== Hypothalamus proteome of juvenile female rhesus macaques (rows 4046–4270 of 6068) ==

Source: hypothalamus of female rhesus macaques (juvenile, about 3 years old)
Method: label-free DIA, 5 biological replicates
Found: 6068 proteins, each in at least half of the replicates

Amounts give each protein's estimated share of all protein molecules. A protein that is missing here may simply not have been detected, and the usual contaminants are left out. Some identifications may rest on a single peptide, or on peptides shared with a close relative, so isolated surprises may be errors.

SMC3 Structural maintenance of chromosomes protein — 6 ppm
G7N9A1 — 6 ppm
MMGT1 Membrane magnesium transporter — 6 ppm
GRK5 G protein-coupled receptor kinase — 6 ppm
STAU2 Double-stranded RNA-binding protein Staufen homolog 2 — 6 ppm
STX18 Syntaxin-18 — 6 ppm
EGK_14658 E3 ubiquitin-protein ligase PPP1R11 — 6 ppm
TGOLN2 Trans-golgi network protein 2 — 6 ppm
SLC25A42 Mitochondrial coenzyme A transporter SLC25A42 — 6 ppm
MFSD4A Major facilitator superfamily domain-containing protein 4A — 6 ppm
A0A1D5RF12 — 6 ppm
NBL1 Neuroblastoma suppressor of tumorigenicity 1 — 6 ppm
TIAM1 TIAM Rac1 associated GEF 1 — 5.9 ppm
H9ENN3 — 5.9 ppm
PLCL2 Phosphoinositide phospholipase C — 5.9 ppm
A0A1D5Q3N7 — 5.9 ppm
F6W2W2 — 5.9 ppm
A0A1D5Q8S7 — 5.9 ppm
SDSL L-serine deaminase — 5.9 ppm
PCK2 Phosphoenolpyruvate carboxykinase [GTP], mitochondrial — 5.9 ppm
COMMD2 COMM domain containing 2 — 5.9 ppm
ITGB8 Integrin beta — 5.9 ppm
LGALS8 Galectin — 5.9 ppm
PNOC Prepronociceptin — 5.9 ppm
RNF141 RING finger protein 141 — 5.9 ppm
C1orf212 Small integral membrane protein 12 — 5.9 ppm
TPMT Thiopurine S-methyltransferase — 5.9 ppm
F6V3F8 — 5.9 ppm
NHLRC2 NHL repeat-containing protein 2 — 5.9 ppm
TUB Tubby-like protein — 5.9 ppm
A0A1D5QH19 — 5.9 ppm
CERS4 Ceramide synthase 4 — 5.9 ppm
EEF1AKMT1 EEF1A lysine methyltransferase 1 — 5.9 ppm
TPH2 Tryptophan 5-hydroxylase 2 — 5.9 ppm
ACACB acetyl-CoA carboxylase — 5.9 ppm
TRIO non-specific serine/threonine protein kinase — 5.9 ppm
DENND5A DENN domain containing 5A — 5.9 ppm
MMAA Metabolism of cobalamin associated A — 5.9 ppm
STX16 Syntaxin-16 — 5.9 ppm
SUPT16H FACT complex subunit — 5.9 ppm
F7D9Y7 — 5.9 ppm
PPP6R2 Protein phosphatase 6 regulatory subunit 2 — 5.9 ppm
ABLIM3 Actin binding LIM protein family member 3 — 5.9 ppm
PRRC2C Proline rich coiled-coil 2C — 5.9 ppm
COX17 Cytochrome c oxidase copper chaperone — 5.9 ppm
A0A1D5QA12 — 5.8 ppm
RNF170 E3 ubiquitin-protein ligase RNF170 — 5.8 ppm
TTYH3 Protein tweety homolog — 5.8 ppm
F7HSW2 — 5.8 ppm
PUM2 Pumilio RNA binding family member 2 — 5.8 ppm
FRRS1L Ferric chelate reductase 1 like — 5.8 ppm
MRPL44 Large ribosomal subunit protein mL44 — 5.8 ppm
ARFGEF2 ADP ribosylation factor guanine nucleotide exchange factor 2 — 5.8 ppm
PPP1R3E Protein phosphatase 1 regulatory subunit 3E — 5.8 ppm
ACOT8 Acyl-coenzyme A thioesterase 8 — 5.8 ppm
ACBD5 Acyl-CoA-binding domain-containing protein 5 — 5.8 ppm
SESTD1 SEC14 domain and spectrin repeat-containing protein 1 — 5.8 ppm
EGK_09740 protein-serine/threonine phosphatase — 5.8 ppm
NT5C3A 5'-nucleotidase — 5.8 ppm
BMPR2 Bone morphogenetic protein receptor type-2 — 5.8 ppm
A0A1D5Q309 — 5.8 ppm
THSD7A Thrombospondin type-1 domain-containing protein 7A — 5.8 ppm
STAT5A Signal transducer and activator of transcription — 5.8 ppm
EGK_13124 Mitochondrial inner membrane m-AAA protease component paraplegin — 5.8 ppm
NUDT12 NAD-capped RNA hydrolase NUDT12 — 5.8 ppm
KHDRBS2 KH domain-containing, RNA-binding, signal transduction-associated protein 2 — 5.8 ppm
ZNF514 Small ribosomal subunit protein uS5m — 5.8 ppm
CAMK1 calcium/calmodulin-dependent protein kinase — 5.8 ppm
A0A1D5R5K7 — 5.8 ppm
EGK_04800 E3 ubiquitin-protein ligase RNF25 — 5.8 ppm
SRP72 Signal recognition particle 72 — 5.8 ppm
ATXN2 Ataxin-2 — 5.8 ppm
TMT1B Methyltransferase-like protein 7B — 5.8 ppm
AMN1 Protein AMN1 homolog — 5.8 ppm
A0A1D5QWJ8 — 5.8 ppm
EGK_05469 Mannosyl-oligosaccharide glucosidase — 5.8 ppm
TMEM68 Transmembrane protein 68 — 5.8 ppm
ACBD3 Golgi resident protein GCP60 — 5.8 ppm
FXR2 FMR1 autosomal homolog 2 — 5.7 ppm
SLC22A17 Solute carrier family 22 member 17 — 5.7 ppm
SLC12A6 Solute carrier family 12 member 6 — 5.7 ppm
POGLUT1 Protein O-glucosyltransferase 1 — 5.7 ppm
VPS35L VPS35 endosomal protein-sorting factor-like — 5.7 ppm
F7G2D8 — 5.7 ppm
PML Protein PML — 5.7 ppm
ZMPSTE24 CAAX prenyl protease — 5.7 ppm
DAAM1 Disheveled-associated activator of morphogenesis 1 — 5.7 ppm
LNPEP Leucyl-cystinyl aminopeptidase — 5.7 ppm
TFCP2 Transcription factor CP2 — 5.7 ppm
A0A1D5R2B1 — 5.7 ppm
EGK_18699 Mitochondrial peptide methionine sulfoxide reductase — 5.7 ppm
ETNPPL Ethanolamine-phosphate phospho-lyase — 5.7 ppm
RBFOX2 RNA binding protein fox-1 homolog 2 — 5.7 ppm
PTK7 Inactive tyrosine-protein kinase 7 — 5.7 ppm
NAA10 N-terminal amino-acid N(alpha)-acetyltransferase NatA — 5.7 ppm
UBA5 Ubiquitin-like modifier-activating enzyme 5 — 5.7 ppm
FUNDC2 FUN14 domain-containing protein 2 — 5.7 ppm
CARS2 Probable cysteine--tRNA ligase, mitochondrial — 5.7 ppm
GGT5 Glutathione hydrolase 5 proenzyme — 5.7 ppm
STX5 Syntaxin-5 — 5.7 ppm
A0A1D5QLS5 — 5.7 ppm
EGK_11560 Protein kinase C delta type — 5.7 ppm
A0A1D5Q6B5 — 5.7 ppm
SPARCL1 SPARC-like protein 1 — 5.7 ppm
TMEM94 Transmembrane protein 94 — 5.7 ppm
F7AS65 — 5.7 ppm
HECTD4 HECT domain E3 ubiquitin protein ligase 4 — 5.7 ppm
A0A1D5QIK1 — 5.7 ppm
A0A1D5QU46 — 5.7 ppm
GGT1 Gamma-glutamyltransferase 1 — 5.7 ppm
CFAP36 Cilia- and flagella-associated protein 36 — 5.7 ppm
RABEPK Rab9 effector protein with kelch motifs — 5.6 ppm
IK IK cytokine — 5.6 ppm
TTBK2 Tau tubulin kinase 2 — 5.6 ppm
PIGK GPI-anchor transamidase — 5.6 ppm
A0A1D5R5J6 — 5.6 ppm
ANKDD1A Ankyrin repeat and death domain containing 1A — 5.6 ppm
COMMD1 COMM domain-containing protein 1 — 5.6 ppm
INPP5F Inositol polyphosphate-5-phosphatase F — 5.6 ppm
WRNIP1 ATPase WRNIP1 — 5.6 ppm
PON2 Paraoxonase — 5.6 ppm
A0A1D5QV93 — 5.6 ppm
TRIM25 E3 ubiquitin/ISG15 ligase TRIM25 — 5.6 ppm
EPM2A Laforin — 5.6 ppm
EGK_04221 Phospholipase B-like — 5.6 ppm
FBXO3 F-box only protein 3 — 5.6 ppm
KCNA3 Potassium voltage-gated channel subfamily A member 3 — 5.6 ppm
ABL2 Tyrosine-protein kinase — 5.6 ppm
H1FX Histone H1x — 5.6 ppm
RETSAT All-trans-retinol 13,14-reductase — 5.6 ppm
CHERP Calcium homeostasis endoplasmic reticulum protein — 5.5 ppm
VWA1 von Willebrand factor A domain-containing protein 1 — 5.5 ppm
UCK1 Uridine-cytidine kinase — 5.5 ppm
EGK_12985 L-fucose kinase — 5.5 ppm
ACAP2 Arf-GAP with coiled-coil, ANK repeat and PH domain-containing protein — 5.5 ppm
F6X927 — 5.5 ppm
PHLDB1 Pleckstrin homology-like domain family B member 1 — 5.5 ppm
A0A1D5RL55 — 5.5 ppm
SERPINC1 Antithrombin-III — 5.5 ppm
METAP1 Methionine aminopeptidase — 5.5 ppm
F6UMF0 — 5.5 ppm
ARSA Arylsulfatase A — 5.5 ppm
A0A1D5QHF6 — 5.5 ppm
A0A1D5QD51 — 5.5 ppm
LAMC3 Laminin subunit gamma-3 — 5.5 ppm
EGK_00602 Cytosolic 5'-nucleotidase 1A — 5.5 ppm
PARVB Parvin beta — 5.5 ppm
DGKZ Diacylglycerol kinase — 5.5 ppm
F6U2S2 — 5.5 ppm
F7FQN1 — 5.5 ppm
EGK_05158 Probable proton-coupled zinc antiporter SLC30A3 — 5.5 ppm
MOCS3 Adenylyltransferase and sulfurtransferase MOCS3 — 5.5 ppm
WWP1 E3 ubiquitin-protein ligase — 5.5 ppm
A0A1D5QNU0 — 5.5 ppm
PSME2 Proteasome activator complex subunit 2 — 5.5 ppm
CCDC127 Coiled-coil domain-containing protein 127 — 5.5 ppm
C9orf72 C9orf72-SMCR8 complex subunit — 5.4 ppm
SPTLC1 Serine palmitoyltransferase 1 — 5.4 ppm
A0A1D5QZ30 — 5.4 ppm
RASA1 Ras GTPase-activating protein 1 — 5.4 ppm
RGS7BP Regulator of G protein signaling 7 binding protein — 5.4 ppm
MARK4 non-specific serine/threonine protein kinase — 5.4 ppm
TAC3 Tachykinin 3 — 5.4 ppm
GBA1 Glucosylceramidase — 5.4 ppm
ARHGAP12 Rho GTPase-activating protein 12 — 5.4 ppm
A0A1D5QZN6 — 5.4 ppm
SMOC1 SPARC related modular calcium binding 1 — 5.4 ppm
C8H8orf82 Chromosome 8 C8orf82 homolog — 5.4 ppm
COMMD5 COMM domain-containing protein 5 — 5.4 ppm
MSI2 Musashi RNA binding protein 2 — 5.4 ppm
DKC1 H/ACA ribonucleoprotein complex subunit DKC1 — 5.4 ppm
CIAO3 Cytosolic iron-sulfur assembly component 3 — 5.4 ppm
DENND4B DENN domain containing 4B — 5.4 ppm
ADCY8 Adenylate cyclase type 8 — 5.4 ppm
PSMB9 Proteasome subunit beta — 5.4 ppm
SLC29A1 Heat shock protein 90 alpha family class B member 1 — 5.4 ppm
MRPS11 Small ribosomal subunit protein uS11m — 5.4 ppm
C12H2orf69 Chromosome 12 C2orf69 homolog — 5.4 ppm
PUM1 Pumilio homolog 1 — 5.4 ppm
PPP4C Serine/threonine-protein phosphatase — 5.4 ppm
RASGRF1 Ras protein specific guanine nucleotide releasing factor 1 — 5.4 ppm
F6VD19 — 5.4 ppm
A0A1D5QIC6 — 5.4 ppm
KAZN Kazrin, periplakin interacting protein — 5.4 ppm
SCARF2 Kelch-like protein 22 — 5.4 ppm
EGK_05336 Calponin-homology (CH) domain-containing protein — 5.4 ppm
DIS3L2 DIS3-like exonuclease 2 — 5.4 ppm
G3BP1 Ras GTPase-activating protein-binding protein 1 — 5.4 ppm
TMEM258 Dolichyl-diphosphooligosaccharide-protein glycosyltransferase subunit TMEM258 — 5.4 ppm
ITGAM Integrin subunit alpha M — 5.4 ppm
EGK_18643 DLG associated protein 2 — 5.4 ppm
LCLAT1 Lysocardiolipin acyltransferase 1 — 5.4 ppm
SH2D3C SH2 domain containing 3C — 5.4 ppm
CAMLG Guided entry of tail-anchored proteins factor — 5.3 ppm
MTMR1 phosphatidylinositol-3,5-bisphosphate 3-phosphatase — 5.3 ppm
CCDC85A Coiled-coil domain containing 85A — 5.3 ppm
TMLHE Trimethyllysine dioxygenase, mitochondrial — 5.3 ppm
EGK_06850 Guanylate cyclase soluble subunit alpha-2 — 5.3 ppm
CDK14 Cyclin-dependent kinase 14 — 5.3 ppm
F6XD71 — 5.3 ppm
PLXDC2 Plexin domain containing 2 — 5.3 ppm
ABHD6 Monoacylglycerol lipase ABHD6 — 5.3 ppm
A0A1D5QNG0 — 5.3 ppm
A0A1D5R0J5 — 5.3 ppm
TGFBRAP1 Transforming growth factor beta receptor associated protein 1 — 5.3 ppm
F6TAY7 — 5.3 ppm
REPS2 RALBP1 associated Eps domain containing 2 — 5.3 ppm
TOP2B DNA topoisomerase 2 — 5.3 ppm
ICA1L Islet cell autoantigen 1 like — 5.3 ppm
DOC2A Double C2 domain alpha — 5.3 ppm
BRINP1 BMP/retinoic acid-inducible neural-specific protein 1 — 5.3 ppm
LRSAM1 E3 ubiquitin-protein ligase LRSAM1 — 5.3 ppm
H9FPF5 — 5.3 ppm
GALNT16 Polypeptide N-acetylgalactosaminyltransferase — 5.3 ppm
APIP Methylthioribulose-1-phosphate dehydratase — 5.3 ppm
CNTN4 Contactin 4 — 5.3 ppm
A0A1D5QGP4 — 5.3 ppm
F6S7L7 — 5.3 ppm
ALG11 GDP-Man:Man(3)GlcNAc(2)-PP-Dol alpha-1,2-mannosyltransferase — 5.3 ppm
CNPY4 Canopy FGF signaling regulator 4 — 5.3 ppm
PLGRKT Plasminogen receptor with a C-terminal lysine — 5.3 ppm
CDC5L Cell division cycle 5-like protein — 5.3 ppm
TENM3 Teneurin-3 — 5.3 ppm
ALOX5AP Arachidonate 5-lipoxygenase-activating protein — 5.3 ppm
CARMIL1 Capping protein regulator and myosin 1 linker 1 — 5.3 ppm